# Mitochondrial ribosomal protein L1-like (LOC100359687), Rattus norvegicus

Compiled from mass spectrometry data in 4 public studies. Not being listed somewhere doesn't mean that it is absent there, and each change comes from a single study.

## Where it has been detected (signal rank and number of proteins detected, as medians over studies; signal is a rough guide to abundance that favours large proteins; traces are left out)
• heart left ventricle: no. 780 of 3300 (2 studies, 570 to 980)
• primitive heart tube: no. 2300 of 7100 (1 study)
• heart primordium: no. 2300 of 7200 (1 study)
• neurointermediate lobe of pituitary: no. 4300 of 7000 (1 study)